# Zinc finger protein 260 (ZNF260), Homo sapiens

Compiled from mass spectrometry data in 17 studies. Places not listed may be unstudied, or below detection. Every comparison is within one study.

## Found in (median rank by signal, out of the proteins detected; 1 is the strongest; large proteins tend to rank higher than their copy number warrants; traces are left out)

- NCI-H660 cells	no. 3900 of 9500 (1 study)
- SEM cells	no. 3700 of 8100 (1 study)
- hESC-derived organoids	no. 4300 of 7200 (1 study)
- Flp-In T-REx 293 cells	no. 5000 of 8300 (1 study)
- Merkel cell carcinoma xenograft tumor (Homo sapiens with Mus musculus)	no. 5900 of 11000 (1 study)
- iPSC-derived dopaminergic neurons	no. 5400 of 8800 (1 study)
- iPSC-derived neuronal cells	no. 5100 of 7600 (1 study)
- iPSC-derived cardiomyocytes	no. 7500 of 11000 (1 study)

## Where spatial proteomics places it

- nucleus	Flp-In 293 cells, iNeurons

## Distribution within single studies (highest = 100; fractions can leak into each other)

- HCC1599 cells 100, MDA-MB-453 cells 54, MDA-MB-468 cells 49, SUM185PE cells 44, down to BT-549 cells 41

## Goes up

- 14 days of differentiation (PBS) vs undifferentiated — human neural stem cells differentiated in culture for 14 days vs human neural stem cells in culture — quantified only in PBS (n=3)
- Pladienolide B (1.5 nM, 48 h) vs untreated — human SW620 colorectal adenocarcinoma cells — 1.5x (n=3)

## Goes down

- day 17 of differentiation vs day 0 — human induced pluripotent stem cells differentiated into keratinocytes in culture — 1.7x (n=5)
- compound T (48 h) vs DMSO — human LNCaP cells — 1.6x (n=3)

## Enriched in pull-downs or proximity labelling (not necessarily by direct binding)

- Flag-YTHDC1 pull-down vs empty vector pull-down — anti-FLAG pull-downs from human HEK293T cells — quantified only in YTHDC1 WT (n=3)

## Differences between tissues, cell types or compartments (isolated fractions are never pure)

- nucleus vs cytosol — human neural stem cells — 1.6x higher (n=4)

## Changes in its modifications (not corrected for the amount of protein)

- K189 acetylation (Q3ZCT1): MS-275 (3 µM, 24 h) vs untreated — human HAP1 cells — 1.8x higher (n=3)
- K189 acetylation (Q3ZCT1): catalytically inactive HDAC2 transgene vs wild type — human HAP1 cells — 1.6x higher (n=3)
- K189 acetylation (Q3ZCT1): HDAC2 knockout with catalytically inactive HDAC2 vs wild type — human HAP1 cells — 2.3x higher (n=3)